**XP_003121223.2 (beta-taxilin isoform X1), Sus scrofa**

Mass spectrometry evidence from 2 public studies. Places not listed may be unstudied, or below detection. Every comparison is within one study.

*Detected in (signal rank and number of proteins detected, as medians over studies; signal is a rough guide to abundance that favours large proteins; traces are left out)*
* skeletal muscle (thigh)	#380 of 1700 (1 study)
* skeletal muscle (upper arm)	#370 of 1600 (1 study)
* skeletal muscle	#530 of 1800 (2 studies, 350 to 710)
* triceps brachii muscle	#560 of 950 (1 study)
* heart	#1100 of 1700 (1 study)